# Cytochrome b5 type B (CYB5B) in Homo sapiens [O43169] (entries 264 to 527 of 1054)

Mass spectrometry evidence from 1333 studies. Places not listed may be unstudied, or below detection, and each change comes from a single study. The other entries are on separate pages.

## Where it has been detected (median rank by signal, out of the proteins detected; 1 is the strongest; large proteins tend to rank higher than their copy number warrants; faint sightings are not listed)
- mature monocyte-derived dendritic cells (Homo sapiens with human herpesvirus 1): no. 870 of 3800 (1 study)
- appendix: no. 640 of 2000 (1 study)
- medulloblastoma: no. 1200 of 7700 (2 studies, 1100 to 1400)
- liver: no. 980 of 4700 (20 studies, middle half 590 to 1400)
- lung alveoli: no. 590 of 1700 (1 study)
- maternal-fetal contact region: no. 500 of 1200 (1 study)
- pericytes: no. 1200 of 6500 (1 study)
- temporal lobe: no. 890 of 3800 (1 study)
- SaOS-2 cells: no. 1200 of 7000 (1 study)
- Huh-7 Lunet cells: no. 760 of 2700 (1 study)
- monocyte-derived mature dendritic cells: no. 910 of 3900 (1 study)
- visceral adipose tissue: no. 710 of 2400 (2 studies, 580 to 830)
- NB4 cells: no. 1000 of 4900 (2 studies, 620 to 1400)
- Caki-2 cells: no. 830 of 3300 (1 study)
- Huh7 cells (Homo sapiens with SARS coronavirus): no. 1200 of 6500 (1 study)
- PL-21 cells: no. 1100 of 5700 (1 study)
- HBLAK cells: no. 720 of 2400 (1 study)
- dermis: no. 740 of 2500 (2 studies, 270 to 1200)
- ECRF24 cells: no. 850 of 3300 (1 study)
- colorectal adenoma: no. 1100 of 5200 (2 studies, 1000 to 1100)
- fibroblasts: no. 1000 of 4700 (4 studies, 840 to 2500)
- MCF7-TR cells: no. 830 of 3100 (1 study)
- A549 cells (Homo sapiens with Severe acute respiratory syndrome coronavirus 2): no. 940 of 4100 (4 studies, 230 to 1500)
- A673 cells: no. 1100 of 5900 (2 studies, 770 to 1500)
- memory T cells: no. 1100 of 5500 (1 study)
- HSMM-C3 cells: no. 960 of 4100 (1 study)
- SCC61 cells: no. 860 of 3300 (1 study)
- neuroepithelial stem cells: no. 850 of 3200 (1 study)
- CD34+ bone marrow cells: no. 960 of 4100 (1 study)
- THP-1 cells: no. 1000 of 4800 (17 studies, middle half 910 to 1700)
- T cells: no. 930 of 3700 (7 studies, 310 to 2600)
- blood outgrowth endothelial cells: no. 1400 of 8300 (1 study)
- HSC-6 cells: no. 870 of 3200 (1 study)
- TT cells: no. 1400 of 8100 (1 study)
- SK-N-BE(2)-C cells: no. 1000 of 4700 (1 study)
- HSB-2 cells: no. 880 of 3300 (1 study)
- skin-derived mast cells: no. 980 of 4100 (1 study)
- DKFZ-BT40 cells: no. 1200 of 5600 (1 study)
- occipital artery: no. 990 of 4200 (1 study)
- astrocytes (Homo sapiens with Severe acute respiratory syndrome coronavirus 2): no. 1200 of 5600 (1 study)
- BT40 cells: no. 1100 of 4600 (1 study)
- oocytes: no. 680 of 1900 (1 study)
- brain endothelial cells: no. 1400 of 8500 (1 study)
- PC-3 cells: no. 1200 of 6400 (9 studies, middle half 1000 to 1400)
- CCRF-CEM cells: no. 940 of 3600 (1 study)
- ME-1 cells: no. 1200 of 5800 (1 study)
- SU-DIPGXIII cells: no. 800 of 2600 (1 study)
- dermal fibroblasts: no. 1200 of 5700 (9 studies, middle half 680 to 1600)
- peripheral blood leukemia cells: no. 1200 of 5600 (3 studies, 1100 to 1600)
- U-87 MG cells: no. 1100 of 5200 (4 studies, 250 to 1700)
- astrocytes (Homo sapiens with Human immunodeficiency virus 1 with Severe acute respiratory syndrome coronavirus 2): no. 1200 of 5600 (1 study)
- SKM-1 cells: no. 1200 of 6000 (1 study)
- monocyte-derived mature dendritic cells (Homo sapiens with Human alphaherpesvirus 2): no. 970 of 3900 (1 study)
- DAOY cells: no. 1200 of 5900 (2 studies, 1100 to 1300)
- pelvis: no. 1200 of 5400 (1 study)
- RERF-LC-KJ cells: no. 900 of 3300 (1 study)
- peripheral blood leukocytes: no. 1000 of 4100 (1 study)
- SUIT-2 cells: no. 760 of 2300 (2 studies, 580 to 940)
- NUGC-4 cells: no. 770 of 2300 (1 study)
- H1688 cells: no. 740 of 2200 (1 study)
- RPMI-8226 cells: no. 1100 of 4900 (3 studies, 770 to 3000)
- LNCaP cells: no. 1200 of 6000 (7 studies, 840 to 2400)
- regulatory T cells: no. 890 of 3100 (1 study)
- HFF-1 cells: no. 1100 of 4700 (4 studies, 440 to 1400)
- OCI-AML5 cells: no. 1200 of 5900 (1 study)
- iPSC-derived neurons: no. 1300 of 6800 (6 studies, 460 to 1900)
- HEK293 Flp-In cells: no. 1500 of 8400 (1 study)
- SeAx cells: no. 950 of 3500 (1 study)
- hepatocyte spheroids: no. 910 of 3200 (3 studies, 540 to 930)
- MM.1S cells: no. 1200 of 5600 (8 studies, middle half 1100 to 3400)
- PEER cells: no. 940 of 3400 (1 study)
- HEK293 cells: no. 1300 of 5900 (48 studies, middle half 890 to 1800)
- differentiated neurons: no. 920 of 3200 (1 study)
- SUP-T1 cells: no. 840 of 2700 (2 studies, 670 to 1000)
- SK-MEL-28 cells: no. 1400 of 7000 (2 studies, 1100 to 1600)
- platelets: no. 960 of 3500 (5 studies, 580 to 1100)
- HEL92.1.7 cells: no. 1200 of 5800 (1 study)
- THP-1 macrophages: no. 1100 of 4800 (8 studies, middle half 760 to 1500)
- breast: no. 1300 of 5900 (3 studies, 1000 to 3600)
- ileum: no. 970 of 3500 (1 study)
- anterior lens capsule: no. 1200 of 5500 (1 study)
- brain microvascular endothelial cells: no. 1200 of 5100 (4 studies, 330 to 1500)
- SCC-25 cells: no. 940 of 3300 (1 study)
- skeletal muscle: no. 760 of 2200 (15 studies, middle half 660 to 1000)
- dental pulp stem cells: no. 1100 of 4400 (1 study)
- induced regulatory T cells: no. 970 of 3500 (1 study)
- activated CD4+ T cells: no. 970 of 3400 (1 study)
- brainstem: no. 1000 of 4000 (1 study)
- transplanted colon organoids: no. 1100 of 4700 (1 study)
- RMG-1 cells: no. 830 of 2500 (1 study)
- HFF-1 cells (Homo sapiens with Monkeypox virus): no. 910 of 3000 (1 study)
- keratinocytes: no. 1100 of 4100 (6 studies, 340 to 1800)
- cardiac fibroblasts: no. 1000 of 3900 (1 study)
- mature monocyte-derived dendritic cells: no. 1000 of 3800 (1 study)
- colorectal tumor: no. 1100 of 4000 (5 studies, 560 to 1600)
- MCF10A cells: no. 1300 of 6300 (7 studies, 670 to 2100)
- occipital cortex: no. 1000 of 3800 (1 study)
- high-grade glioma: no. 990 of 3500 (2 studies, 800 to 1200)
- jejunal mucosa: no. 1400 of 6400 (1 study)
- DU145 cells: no. 1300 of 6200 (2 studies, 1200 to 1400)
- CaOV3 cells: no. 1200 of 5000 (1 study)
- stem cell-derived cardiomyocyte aggregates: no. 1100 of 4000 (1 study)
- HUVEC: no. 1300 of 6000 (7 studies, 510 to 3100)
- mature monocyte-derived dendritic cells (Homo sapiens with human herpesvirus 2): no. 1000 of 3800 (1 study)
- P12-ICHIKAWA cells: no. 980 of 3300 (1 study)
- JeKo-1 cells: no. 1300 of 5500 (1 study)
- KARPAS-45 cells: no. 980 of 3400 (1 study)
- NCI-H292 cells: no. 760 of 2000 (1 study)
- MDA-MB-468 cells: no. 1200 of 5400 (4 studies, 1000 to 3000)
- myocardium: no. 910 of 2800 (1 study)
- NCI-H838 cells: no. 960 of 3100 (1 study)
- temporal artery: no. 1100 of 4200 (1 study)
- A549 cells (Homo sapiens with Human adenovirus C serotype 5): no. 1300 of 5600 (1 study)
- brown adipocytes: no. 950 of 3100 (1 study)
- Tig120 fibroblasts: no. 1000 of 3500 (1 study)
- Ramos cells: no. 1300 of 5500 (4 studies, 590 to 2000)
- NB1 cells: no. 1600 of 8300 (2 studies, 980 to 2200)
- A431 cells: no. 1400 of 6200 (4 studies, 440 to 1700)
- SW480 and SW620 cells: no. 1000 of 3700 (1 study)
- VM-Cub-1 cells: no. 850 of 2400 (1 study)
- HL-60 cells: no. 1300 of 5500 (4 studies, 480 to 2200)
- A375 cells: no. 1300 of 5900 (14 studies, middle half 880 to 2000)
- SW1710 cells: no. 880 of 2500 (1 study)
- pancreatic tumor: no. 1500 of 7600 (3 studies, 740 to 3800)
- WaGa cells (Homo sapiens with Merkel cell polyomavirus): no. 1100 of 4200 (1 study)
- MKL-1 cells (Homo sapiens with Merkel cell polyomavirus): no. 1100 of 3900 (1 study)
- coronary artery smooth muscle cells: no. 1100 of 3600 (2 studies, 930 to 1200)
- iPSC-derived skeletal muscle cells: no. 610 of 1200 (1 study)
- UT-7 cells: no. 1400 of 5900 (1 study)
- acute myeloid leukemia cells: no. 1200 of 4300 (1 study)
- LOUCY cells: no. 1100 of 3600 (1 study)
- RKO cells: no. 1500 of 6500 (6 studies, 920 to 2800)
- induced pluripotent stem cells: no. 1500 of 7300 (18 studies, middle half 830 to 2200)
- amnion: no. 830 of 2100 (1 study)
- hepatocytes: no. 1100 of 3500 (7 studies, 600 to 1400)
- RH36 cells: no. 1200 of 4300 (1 study)
- 293T cells: no. 1300 of 5400 (2 studies, 900 to 1800)
- naive B cells: no. 1000 of 3300 (2 studies, 720 to 1400)
- SH-SY5Y cells: no. 1600 of 7500 (13 studies, middle half 1300 to 3500)
- A2780 cells: no. 1600 of 7300 (3 studies, 730 to 2500)
- KYSE-270 cells: no. 1700 of 8300 (1 study)
- Hs 766T cells: no. 890 of 2400 (2 studies, 540 to 1200)
- THP-1 cells (Homo sapiens with Mycobacterium marinum): no. 1000 of 3100 (1 study)
- GP2d cells: no. 1400 of 6200 (1 study)
- GAMG cells: no. 1500 of 7000 (2 studies, 1400 to 1700)
- SET-2 cells: no. 1400 of 5900 (1 study)
- 3D bone model: no. 1100 of 3300 (1 study)
- MKN cells: no. 880 of 2200 (1 study)
- Mono-Mac-6 cells: no. 1400 of 6000 (1 study)
- ileal surface epithelium: no. 600 of 1100 (1 study)
- iPSC-derived macrophages: no. 1300 of 4500 (4 studies, 780 to 2600)
- skin fibroblasts: no. 1200 of 4100 (8 studies, middle half 1100 to 1400)
- cerebral cortex: no. 1400 of 5500 (4 studies, 830 to 1900)
- adipose-derived stem cells: no. 1000 of 3100 (1 study)
- pancreatic stroma: no. 1400 of 5300 (1 study)
- N/TERT keratinocytes: no. 1300 of 4700 (1 study)
- glomeruli: no. 1200 of 3800 (2 studies, 1100 to 1200)
- adipose tissue mast cells: no. 1000 of 3000 (1 study)
- conventional CD4+ T cells: no. 1000 of 3000 (1 study)
- KURAMOCHI cells: no. 1300 of 5100 (1 study)
- SK-OV-3 cells: no. 1200 of 4400 (4 studies, 680 to 2600)
- CFPAC-1 cells: no. 880 of 2200 (2 studies)
- bone marrow stromal stem cells: no. 1100 of 3700 (1 study)
- MOLT-16 cells: no. 1100 of 3400 (1 study)
- BEAS-2B cells: no. 1400 of 5100 (2 studies, 990 to 1700)
- HFF-1 cells (Homo sapiens with Human betaherpesvirus 5): no. 1300 of 5100 (1 study)
- H441 cells: no. 1700 of 7600 (3 studies, 820 to 2300)
- OMM2.3 cells: no. 1100 of 3300 (1 study)
- peripheral blood mononuclear cells: no. 1500 of 5900 (5 studies, 350 to 4100)
- SF188 cells: no. 1000 of 2800 (1 study)
- UM-UC-3 cells: no. 1200 of 4100 (2 studies, 1000 to 1400)
- HepaRG cells: no. 910 of 2200 (2 studies, 780 to 1000)
- NCI-H1975 cells: no. 1400 of 5500 (2 studies, 820 to 2000)
- HPNE cells: no. 1400 of 4900 (1 study)
- skin mast cells: no. 1000 of 2900 (1 study)
- ALL-SIL cells: no. 1100 of 3300 (1 study)
- cortical neurons: no. 900 of 2200 (1 study)
- ovarian tumor: no. 1700 of 7300 (3 studies, 1100 to 2900)
- iPSC-derived microglia: no. 1400 of 4800 (4 studies, 450 to 2800)
- Huh7 cells (Homo sapiens with Severe acute respiratory syndrome coronavirus 2): no. 1500 of 5900 (2 studies, 1100 to 1900)
- bone marrow mesenchymal progenitor cells: no. 1100 of 3500 (1 study)
- iPSC-derived cortical neurons: no. 1400 of 5500 (2 studies, 320 to 2600)
- N/TERT-1 keratinocytes: no. 1600 of 6900 (1 study)
- glomerulus: no. 850 of 1900 (3 studies, 720 to 1300)
- aortic endothelial cells: no. 1600 of 6100 (2 studies, 1400 to 1800)
- WPMY-1 cells: no. 1100 of 3100 (1 study)
- SCaBER cells: no. 1500 of 5400 (1 study)
- kidney: no. 1100 of 3000 (6 studies, 630 to 1600)
- BT-474 cells: no. 1800 of 8000 (2 studies, 450 to 3100)
- A1847 cells: no. 1300 of 4400 (1 study)
- HFE145 cells: no. 980 of 2400 (1 study)
- pancreatic β-like cell spheroids: no. 980 of 2400 (1 study)
- primary hepatocytes: no. 1400 of 4900 (3 studies, 780 to 2000)
- 293T cells (Homo sapiens with Severe acute respiratory syndrome coronavirus 2): no. 1800 of 7600 (1 study)
- mammary xenograft tumor (Homo sapiens with Mus musculus): no. 1800 of 8100 (1 study)
- SK-MEL-2 cells: no. 1600 of 6600 (1 study)
- cortical organoids: no. 1300 of 4100 (4 studies, 320 to 2700)
- OVSAHO cells: no. 1400 of 5000 (1 study)
- NCM460 cells: no. 750 of 1300 (1 study)
- HAP1 cells: no. 1700 of 7000 (12 studies, middle half 1200 to 2300)
- AGS cells: no. 1500 of 5300 (3 studies, 720 to 1500)
- lung tumor: no. 1400 of 4700 (5 studies, 1200 to 2600)
- myotubes: no. 1000 of 2500 (3 studies, 590 to 1200)
- LN-18 cells: no. 980 of 2300 (1 study)
- hTERT RPE-1 cells: no. 1800 of 7100 (3 studies, 1200 to 3300)
- Huh1 cells: no. 1600 of 5900 (2 studies, 1400 to 1800)
- colon: no. 1400 of 4300 (7 studies, 530 to 2800)
- WM-266-4 cells: no. 1000 of 2500 (1 study)
- K562 cells: no. 1600 of 6100 (21 studies, middle half 1100 to 2600)
- olfactory neuroepithelial cells: no. 1100 of 2900 (1 study)
- thyroid gland: no. 1300 of 4100 (2 studies, 1000 to 1600)
- sperm: no. 1300 of 4000 (7 studies, 1100 to 2300)
- organotypic epidermis: no. 1700 of 6700 (1 study)
- NBL-S cells: no. 1300 of 3900 (1 study)
- articular chondrocytes: no. 1800 of 7200 (1 study)
- breast cell lines: no. 1000 of 2300 (1 study)
- SIG-M5 cells: no. 1600 of 5800 (1 study)
- tumor-associated macrophages: no. 1500 of 4700 (2 studies, 1300 to 1600)
- SUM159PT cells: no. 1600 of 5500 (5 studies, 730 to 3800)
- SK-N-SH cells (Homo sapiens with West Nile virus): no. 1200 of 3200 (1 study)
- macrophages: no. 1300 of 3600 (2 studies, 1000 to 1600)
- breast tumor: no. 1300 of 3700 (6 studies, 640 to 3300)
- frontal lobe: no. 1200 of 3000 (1 study)
- HBEC3-KT cells: no. 1500 of 4600 (1 study)
- bronchoalveolar lavage fluid: no. 1500 of 4600 (1 study)
- T47D cells: no. 1300 of 3700 (6 studies, 430 to 2800)
- HUVEC-CS cells: no. 1700 of 5900 (1 study)
- hippocampal graft (Homo sapiens with Mus musculus): no. 1900 of 7600 (1 study)
- kidney cortex: no. 1500 of 4600 (2 studies, 1300 to 1700)
- brain: no. 1500 of 4900 (4 studies, 800 to 2600)
- MDA-MB-231 cells: no. 1500 of 4600 (28 studies, middle half 960 to 2100)
- hippocampus: no. 1400 of 4200 (3 studies, 580 to 2700)
- naive pluripotent stem cells: no. 1400 of 4300 (1 study)
- RPTEC/TERT1 cells: no. 1400 of 4000 (1 study)
- monocytes (Homo sapiens with Zika virus): no. 1200 of 2800 (1 study)
- 2102Ep cells: no. 1300 of 3200 (1 study)
- skull bone marrow: no. 1500 of 4300 (1 study)
- HFFF-TERT fibroblasts (Homo sapiens with human cytomegalovirus): no. 1700 of 5800 (1 study)
- chorionic villi: no. 860 of 1500 (1 study)
- duodenum: no. 810 of 1300 (2 studies, 650 to 970)
- Patu-T cells: no. 1200 of 2800 (1 study)
- lymphoblastoid cells: no. 1300 of 3600 (2 studies, 750 to 1900)
- iPSC-derived neural cells: no. 2000 of 8300 (1 study)
- HPB-ALL cells: no. 1300 of 3200 (1 study)
- heart: no. 1200 of 2800 (5 studies, 460 to 1900)
- ARPE-19 cells: no. 1800 of 6600 (2 studies, 1500 to 2200)
- Hs 578T cells: no. 1700 of 5800 (1 study)
- THP-1 cells (Homo sapiens with Semliki Forest virus): no. 1600 of 4900 (1 study)
- endometrial organoids: no. 730 of 1100 (1 study)
- U937 cells: no. 1700 of 5800 (5 studies, 1400 to 4400)
- Flp-In T-REx 293 cells: no. 2100 of 8300 (1 study)
- neutrophils: no. 1200 of 3000 (4 studies, 770 to 1500)
- aortic smooth muscle cells: no. 1600 of 5300 (1 study)
- HFE cells: no. 920 of 1700 (1 study)
- thymus: no. 1300 of 3100 (1 study)
- WI-38 cells: no. 1100 of 2500 (1 study)
- chronic lymphocytic leukemia cells: no. 1400 of 3800 (3 studies, 930 to 1500)
- VL-17A cells: no. 1800 of 6100 (1 study)
- CD3+ T cells: no. 1300 of 3100 (1 study)
- femoral artery: no. 1400 of 3600 (1 study)
- iPS cells: no. 1300 of 3400 (5 studies, 940 to 1700)
- HEK293T cells (Homo sapiens with Severe acute respiratory syndrome coronavirus 2): no. 1700 of 5200 (1 study)
- RPE1 cells: no. 1300 of 3000 (5 studies, 620 to 2000)
- PeTa cells: no. 1400 of 3700 (1 study)